## XP_020952325.1, microtubule-associated protein 1A isoform X2, Sus scrofa

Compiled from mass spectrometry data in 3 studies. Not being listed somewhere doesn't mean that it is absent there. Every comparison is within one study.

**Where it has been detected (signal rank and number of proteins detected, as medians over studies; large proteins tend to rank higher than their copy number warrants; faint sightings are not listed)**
* muscle satellite cells	rank 1200 of 2700 (1 study)
* skeletal muscle	rank 1400 of 2100 (1 study)

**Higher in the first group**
* skeletal muscle of domestic pigs; DMD exon 52 deletion vs wild type, younger than 1 week: quantified only in DMD <1 week (n=4)